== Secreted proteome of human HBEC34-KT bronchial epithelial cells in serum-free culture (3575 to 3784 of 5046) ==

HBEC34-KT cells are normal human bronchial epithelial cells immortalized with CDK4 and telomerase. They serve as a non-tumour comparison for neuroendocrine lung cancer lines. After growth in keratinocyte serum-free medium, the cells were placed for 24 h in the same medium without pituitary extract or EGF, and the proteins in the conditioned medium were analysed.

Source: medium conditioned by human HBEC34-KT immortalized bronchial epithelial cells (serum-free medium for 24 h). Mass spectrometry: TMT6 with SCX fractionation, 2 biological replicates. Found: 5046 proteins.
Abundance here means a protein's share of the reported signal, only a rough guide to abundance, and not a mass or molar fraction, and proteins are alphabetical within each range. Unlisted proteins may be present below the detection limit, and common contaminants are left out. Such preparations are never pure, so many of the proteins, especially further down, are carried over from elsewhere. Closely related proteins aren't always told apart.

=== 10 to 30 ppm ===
Gene,Protein id,Name,Annotated in
AAR2,Q9Y312,Protein AAR2 homolog,
ABHD10,Q9NUJ1,"Palmitoyl-protein thioesterase ABHD10, mitochondrial",mitochondrion
ACP2,P11117,Lysosomal acid phosphatase,lysosome
ACSF2,Q96CM8,"Medium-chain acyl-CoA ligase ACSF2, mitochondrial",mitochondrion
ADARB1,P78563,Double-stranded RNA-specific editase 1,nucleus and nucleolus
ADGRL2,O95490,Adhesion G protein-coupled receptor L2,postsynaptic cell membrane
AKR1B10,O60218,Aldo-keto reductase family 1 member B10,lysosome and secreted
ALAD,P13716,Delta-aminolevulinic acid dehydratase,cytoplasm and cytosol
AP2S1,P53680,AP-2 complex subunit sigma,cell membrane and membrane
ARFGEF3,Q5TH69,Brefeldin A-inhibited guanine nucleotide-exchange protein 3,cytoplasm and cytoplasmic vesicle
ARL2,P36404,ADP-ribosylation factor-like protein 2,mitochondrion and cytoplasm
ARL6IP1,Q15041,ADP-ribosylation factor-like protein 6-interacting protein 1,endomembrane system and endoplasmic reticulum
ASAP1,Q9ULH1,"Arf-GAP with SH3 domain, ANK repeat and PH domain-containing protein 1",cytoplasm and membrane
ATAD2,Q6PL18,ATPase family AAA domain-containing protein 2,nucleus
ATL2,Q8NHH9,Atlastin-2,endoplasmic reticulum
ATP6V0D1,P61421,V-type proton ATPase subunit d 1,membrane and lysosome
B4GALT5,O43286,"Beta-1,4-galactosyltransferase 5",Golgi
BANF1,O75531,Barrier-to-autointegration factor,nucleus and chromosome
CA4,P22748,Carbonic anhydrase 4,cell membrane
CAPN7,Q9Y6W3,Calpain-7,nucleus
CASP3,P42574,Caspase-3,cytoplasm
CBX8,Q9HC52,Chromobox protein homolog 8,nucleus
CCDC47,Q96A33,PAT complex subunit CCDC47,endoplasmic reticulum and rough endoplasmic reticulum membrane
CDC16,Q13042,Cell division cycle protein 16 homolog,cytoplasm and cytoskeleton
CEMIP,Q8WUJ3,Cell migration-inducing and hyaluronan-binding protein,nucleus and cytoplasm
CHD2,O14647,Chromodomain-helicase-DNA-binding protein 2,nucleus
CHKA,P35790,Choline kinase alpha,cytoplasm and cytosol
CIAO1,O76071,Probable cytosolic iron-sulfur protein assembly protein CIAO1,cytoplasm
CISD1,Q9NZ45,CDGSH iron-sulfur domain-containing protein 1,mitochondrion
CLIP2,Q9UDT6,CAP-Gly domain-containing linker protein 2,cytoplasm and cytoskeleton
CLP1,Q92989,Polyribonucleotide 5'-hydroxyl-kinase Clp1,nucleus
CLVS1,Q8IUQ0,Clavesin-1,Golgi and cytoplasmic vesicle
COX6C,P09669,Cytochrome c oxidase subunit 6C,mitochondrion
CTIF,O43310,CBP80/20-dependent translation initiation factor,cytoplasm and perinuclear region
DAAM1,Q9Y4D1,Disheveled-associated activator of morphogenesis 1,cytoplasm and cytoskeleton
DCAF11,Q8TEB1,DDB1- and CUL4-associated factor 11,
DCTN5,Q9BTE1,Dynactin subunit 5,cytoplasm and cytoskeleton
DCTN6,O00399,Dynactin subunit 6,cytoplasm and cytoskeleton
DDX50,Q9BQ39,ATP-dependent RNA helicase DDX50,nucleus and nucleolus
DHODH,Q02127,"Dihydroorotate dehydrogenase (quinone), mitochondrial",mitochondrion
DHRS2,Q13268,"Dehydrogenase/reductase SDR family member 2, mitochondrial",mitochondrion and nucleus
DHX33,Q9H6R0,ATP-dependent RNA helicase DHX33,nucleus and nucleolus
DHX37,Q8IY37,Probable ATP-dependent RNA helicase DHX37,nucleus and nucleolus
DIAPH2,O60879,Protein diaphanous homolog 2,cytoplasm and cytosol
DIP2A,Q14689,Disco-interacting protein 2 homolog A,cell membrane and mitochondrion
DLG2,Q15700,Disks large homolog 2,cell membrane and postsynaptic density
DLGAP5,Q15398,Disks large-associated protein 5,nucleus and cytoplasm
DNAJB6,O75190,DnaJ homolog subfamily B member 6,cytoplasm and perinuclear region
DNAJC21,Q5F1R6,DnaJ homolog subfamily C member 21,cytoplasm and nucleus
DNAJC6,O75061,Auxilin,cytoplasmic vesicle and clathrin-coated vesicle
DRAP1,Q14919,Dr1-associated corepressor,nucleus
DSN1,Q9H410,Kinetochore-associated protein DSN1 homolog,nucleus and chromosome
EIPR1,Q53HC9,EARP and GARP complex-interacting protein 1,Golgi
EMD,P50402,Emerin,nucleus
ENSA,O43768,Alpha-endosulfine,cytoplasm
ERICH3,Q5RHP9,Glutamate-rich protein 3,cell projection and cilium
ERO1B,Q86YB8,ERO1-like protein beta,endoplasmic reticulum
EXOC2,Q96KP1,Exocyst complex component 2,midbody and midbody ring
EXOSC2,Q13868,Exosome complex component RRP4,cytoplasm and nucleus
FAHD1,Q6P587,"Oxaloacetate tautomerase FAHD1, mitochondrial",mitochondrion and cytoplasm
FAM120C,Q9NX05,Constitutive coactivator of PPAR-gamma-like protein 2,
FAM234A,Q9H0X4,Protein FAM234A,membrane
FAM91A1,Q658Y4,Protein FAM91A1,Golgi and cytoplasmic vesicle
FANCI,Q9NVI1,Fanconi anemia group I protein,nucleus and cytoplasm
FRYL,O94915,Protein furry homolog-like,
GATAD2A,Q86YP4,Transcriptional repressor p66-alpha,nucleus and chromosome
GCNT2,Q8N0V5,"N-acetyllactosaminide beta-1,6-N-acetylglucosaminyl-transferase",Golgi
GNAI1,P63096,Guanine nucleotide-binding protein G(i) subunit alpha-1,nucleus and cytoplasm
GNG4,P50150,Guanine nucleotide-binding protein G(I)/G(S)/G(O) subunit gamma-4,cell membrane
GNG5,P63218,Guanine nucleotide-binding protein G(I)/G(S)/G(O) subunit gamma-5,cell membrane
GPT2,Q8TD30,Alanine aminotransferase 2,
GRHPR,Q9UBQ7,Glyoxylate reductase/hydroxypyruvate reductase,
GSTM2,P28161,Glutathione S-transferase Mu 2,cytoplasm
GTF2E2,P29084,Transcription initiation factor IIE subunit beta,nucleus
GTF2H2,Q13888,General transcription factor IIH subunit 2,nucleus
H3-3A,P84243,Histone H3.3,nucleus and chromosome
HDHD5,Q9BXW7,Haloacid dehalogenase-like hydrolase domain-containing 5,
HEATR3,Q7Z4Q2,HEAT repeat-containing protein 3,
HIF1AN,Q9NWT6,Hypoxia-inducible factor 1-alpha inhibitor,nucleus and cytoplasm
ICA1,Q05084,Islet cell autoantigen 1,cytoplasm and cytosol
ITPR3,Q14573,"Inositol 1,4,5-trisphosphate-gated calcium channel ITPR3",endoplasmic reticulum and cytoplasmic vesicle
IVNS1ABP,Q9Y6Y0,Influenza virus NS1A-binding protein,cytoplasm and cytoskeleton
KAT7,O95251,Histone acetyltransferase KAT7,nucleus and chromosome
KDSR,Q06136,3-ketodihydrosphingosine reductase,endoplasmic reticulum
KEAP1,Q14145,Kelch-like ECH-associated protein 1,cytoplasm and nucleus
KHDC4,Q7Z7F0,KH homology domain-containing protein 4,nucleus and cytoplasm
KIN,O60870,DNA/RNA-binding protein KIN17,nucleus and cytoplasm
KNSTRN,Q9Y448,Small kinetochore-associated protein,nucleus and chromosome
KRI1,Q8N9T8,Protein KRI1 homolog,
L2HGDH,Q9H9P8,"L-2-hydroxyglutarate dehydrogenase, mitochondrial",mitochondrion
LAGE3,Q14657,EKC/KEOPS complex subunit LAGE3,cytoplasm and nucleus
LARP4B,Q92615,La-related protein 4B,cytoplasm and cytosol
LMAN2L,Q9H0V9,VIP36-like protein,endoplasmic reticulum and Golgi
LMCD1,Q9NZU5,LIM and cysteine-rich domains protein 1,cytoplasm and nucleus
LRRC20,Q8TCA0,Leucine-rich repeat-containing protein 20,
LTN1,O94822,E3 ubiquitin-protein ligase listerin,cytoplasm and cytosol
LYSMD2,Q8IV50,LysM and putative peptidoglycan-binding domain-containing protein 2,
MAP3K20,Q9NYL2,Mitogen-activated protein kinase kinase kinase 20,cytoplasm and nucleus
MAP3K7,O43318,Mitogen-activated protein kinase kinase kinase 7,cytoplasm and cell membrane
MAP7D3,Q8IWC1,MAP7 domain-containing protein 3,cytoplasm and cytoskeleton
MEF2D,Q14814,Myocyte-specific enhancer factor 2D,nucleus
METTL16,Q86W50,RNA N(6)-adenosine-methyltransferase METTL16,nucleus and cytoplasm
MID1,O15344,E3 ubiquitin-protein ligase Midline-1,cytoplasm and cytoskeleton
MORF4L1,Q9UBU8,Mortality factor 4-like protein 1,nucleus
MPDZ,O75970,Multiple PDZ domain protein,cell membrane and apical cell membrane
MRM3,Q9HC36,"rRNA methyltransferase 3, mitochondrial",mitochondrion
MRPL15,Q9P015,Large ribosomal subunit protein uL15m,mitochondrion
MRPL38,Q96DV4,Large ribosomal subunit protein mL38,mitochondrion
MRPL48,Q96GC5,Large ribosomal subunit protein mL48,mitochondrion
MSL1,Q68DK7,Male-specific lethal 1 homolog,nucleus and nucleoplasm
MTIF2,P46199,"Translation initiation factor IF-2, mitochondrial",mitochondrion
MTX2,O75431,Metaxin-2,mitochondrion
MYO5A,Q9Y4I1,Unconventional myosin-Va,
MYO9B,Q13459,Unconventional myosin-IXb,cytoplasm and cell cortex
NAA16,Q6N069,"N-alpha-acetyltransferase 16, NatA auxiliary subunit",
NARS2,Q96I59,Asparaginyl-tRNA synthetase,mitochondrion
NCOR2,Q9Y618,Nuclear receptor corepressor 2,nucleus
NCSTN,Q92542,Nicastrin,membrane and cytoplasmic vesicle membrane
NIFK,Q9BYG3,MKI67 FHA domain-interacting nucleolar phosphoprotein,nucleus and nucleolus
NOL10,Q9BSC4,Nucleolar protein 10,nucleus and nucleolus
NOP10,Q9NPE3,H/ACA ribonucleoprotein complex subunit 3,nucleus and nucleolus
NTAN1,Q96AB6,Protein N-terminal asparagine amidohydrolase,cytoplasm
NTMT1,Q9BV86,N-terminal Xaa-Pro-Lys N-methyltransferase 1,nucleus
NTPCR,Q9BSD7,Cancer-related nucleoside-triphosphatase,
NUP85,Q9BW27,Nuclear pore complex protein Nup85,nucleus and nuclear pore complex
PACSIN3,Q9UKS6,Protein kinase C and casein kinase substrate in neurons protein 3,cytoplasm and cell membrane
PARG,Q86W56,Poly(ADP-ribose) glycohydrolase,nucleus and cytoplasm
PCF11,O94913,Pre-mRNA cleavage complex 2 protein Pcf11,nucleus
PDCD2L,Q9BRP1,Programmed cell death protein 2-like,
PDK1,Q15118,"[Pyruvate dehydrogenase (acetyl-transferring)] kinase isozyme 1, mitochondrial",mitochondrion
PIK3R4,Q99570,Phosphoinositide 3-kinase regulatory subunit 4,late endosome and cytoplasmic vesicle
PLCL2,Q9UPR0,Inactive phospholipase C-like protein 2,cytoplasm
POLA2,Q14181,DNA polymerase alpha subunit B,nucleus
POLR3F,Q9H1D9,DNA-directed RNA polymerase III subunit RPC6,nucleus
POM121,Q96HA1,Nuclear envelope pore membrane protein POM 121,nucleus and nuclear pore complex
PPHLN1,Q8NEY8,Periphilin-1,nucleus and cytoplasm
PPP1CB,P62140,Serine/threonine-protein phosphatase PP1-beta catalytic subunit,cytoplasm and nucleus
PPP2CB,P62714,Serine/threonine-protein phosphatase 2A catalytic subunit beta isoform,cytoplasm and nucleus
PRKAR1B,P31321,cAMP-dependent protein kinase type I-beta regulatory subunit,cell membrane
PRKRA,O75569,Interferon-inducible double-stranded RNA-dependent protein kinase activator A,cytoplasm and perinuclear region
PRMT6,Q96LA8,Protein arginine N-methyltransferase 6,nucleus
RAB33A,Q14088,Ras-related protein Rab-33A,cell membrane
RAB5A,P20339,Ras-related protein Rab-5A,cell membrane and early endosome membrane
RABL3,Q5HYI8,Rab-like protein 3,
RALGAPA2,Q2PPJ7,Ral GTPase-activating protein subunit alpha-2,cytoplasm
RANBP9,Q96S59,Ran-binding protein 9,cytoplasm and nucleus
RAP1GAP2,Q684P5,Rap1 GTPase-activating protein 2,cytoplasm and perinuclear region
RAPH1,Q70E73,Ras-associated and pleckstrin homology domains-containing protein 1,cell membrane and cell projection
RBM8A,Q9Y5S9,RNA-binding protein 8A,nucleus and cytoplasm
RIN1,Q13671,Ras and Rab interactor 1,cytoplasm and membrane
RTF2,Q9BY42,Replication termination factor 2,chromosome
RUSF1,Q96GQ5,RUS family member 1,membrane
SAP30BP,Q9UHR5,SAP30-binding protein,nucleus
SCAF8,Q9UPN6,SR-related and CTD-associated factor 8,nucleus
SCML2,Q9UQR0,Sex comb on midleg-like protein 2,nucleus
SCRN2,Q96FV2,Secernin-2,
SCYL1,Q96KG9,N-terminal kinase-like protein,cytoplasm and cytoskeleton
SDC2,P34741,Syndecan-2,membrane
SEMA6A,Q9H2E6,Semaphorin-6A,cell membrane
SGPL1,O95470,Sphingosine-1-phosphate lyase 1,endoplasmic reticulum
SGTB,Q96EQ0,Small glutamine-rich tetratricopeptide repeat-containing protein beta,
SLC1A5,Q15758,Neutral amino acid transporter B(0),cell membrane and melanosome
SLC25A4,P12235,ADP/ATP translocase 1,mitochondrion and membrane
SLIRP,Q9GZT3,"SRA stem-loop-interacting RNA-binding protein, mitochondrial",mitochondrion and nucleus
SMAD5,Q99717,Mothers against decapentaplegic homolog 5,cytoplasm and nucleus
SMARCD2,Q92925,SWI/SNF-related matrix-associated actin-dependent regulator of chromatin subfamily D member 2,nucleus
SMC6,Q96SB8,Structural maintenance of chromosomes protein 6,nucleus and chromosome
SMG9,Q9H0W8,Nonsense-mediated mRNA decay factor SMG9,
SNAP25,P60880,Synaptosomal-associated protein 25,cytoplasm and perinuclear region
SNTB2,Q13425,Beta-2-syntrophin,membrane and cytoplasmic vesicle
SNX30,Q5VWJ9,Sorting nexin-30,early endosome membrane
SNX4,O95219,Sorting nexin-4,early endosome membrane
SORBS3,O60504,Vinexin,cell junction and cytoplasm
SPAG7,O75391,Sperm-associated antigen 7,nucleus
SPATS2,Q86XZ4,Spermatogenesis-associated serine-rich protein 2,cytoplasm
SREK1IP1,Q8N9Q2,Protein SREK1IP1,
STEEP1,Q9H5V9,STING ER exit protein,cytoplasm and endoplasmic reticulum
STXBP5,Q5T5C0,Syntaxin-binding protein 5,cytoplasm and cell membrane
SUSD5,O60279,Sushi domain-containing protein 5,membrane
SYNJ2BP,P57105,Synaptojanin-2-binding protein,mitochondrion
TAX1BP1,Q86VP1,Tax1-binding protein 1,cytoplasm and mitochondrion
TBC1D24,Q9ULP9,TBC1 domain family member 24,cell membrane and cytoplasm
TBK1,Q9UHD2,Serine/threonine-protein kinase TBK1,cytoplasm
TERF2IP,Q9NYB0,Telomeric repeat-binding factor 2-interacting protein 1,nucleus and cytoplasm
TMEM106B,Q9NUM4,Transmembrane protein 106B,late endosome membrane and lysosome
TMEM132C,Q8N3T6,Transmembrane protein 132C,membrane
TNFRSF6B,O95407,Tumor necrosis factor receptor superfamily member 6B,secreted
TOM1,O60784,Target of Myb1 membrane trafficking protein,cytoplasm and endosome membrane
TOM1L2,Q6ZVM7,TOM1-like protein 2,
TPPP,O94811,Tubulin polymerization-promoting protein,Golgi and cytoplasm
TRAPPC2L,Q9UL33,Trafficking protein particle complex subunit 2-like protein,cytoplasm and perinuclear region
TRIM32,Q13049,E3 ubiquitin-protein ligase TRIM32,cytoplasm and mitochondrion
TRMT112,Q9UI30,Multifunctional methyltransferase subunit TRM112-like protein,nucleus and nucleoplasm
TRMT61A,Q96FX7,tRNA (adenine(58)-N(1))-methyltransferase catalytic subunit TRMT61A,nucleus
TST,Q16762,Thiosulfate sulfurtransferase,mitochondrion
TXNDC9,O14530,Thioredoxin domain-containing protein 9,cytoplasm and nucleus
UBE2D4,Q9Y2X8,Ubiquitin-conjugating enzyme E2 D4,
UBE4A,Q14139,Ubiquitin conjugation factor E4 A,cytoplasm
UCK2,Q9BZX2,Uridine-cytidine kinase 2,
UHRF2,Q96PU4,E3 ubiquitin-protein ligase UHRF2,nucleus and chromosome
UNG,P13051,Uracil-DNA glycosylase,mitochondrion and nucleus
UPF3B,Q9BZI7,Regulator of nonsense transcripts 3B,nucleus and cytoplasm
UQCC1,Q9NVA1,Ubiquinol-cytochrome c reductase complex assembly factor 1,mitochondrion and cytoplasmic vesicle
WIPI2,Q9Y4P8,WD repeat domain phosphoinositide-interacting protein 2,preautophagosomal structure membrane
WNK2,Q9Y3S1,Serine/threonine-protein kinase WNK2,cytoplasm and cell membrane
XXYLT1,Q8NBI6,Xyloside xylosyltransferase 1,endoplasmic reticulum
ZCCHC17,Q9NP64,Zinc finger CCHC domain-containing protein 17,nucleus and nucleolus
ZCCHC8,Q6NZY4,Zinc finger CCHC domain-containing protein 8,nucleus and nucleoplasm
ZNF384,Q8TF68,Zinc finger protein 384,nucleus
ZNG1A,Q9BRT8,Zinc-regulated GTPase metalloprotein activator 1A,nucleus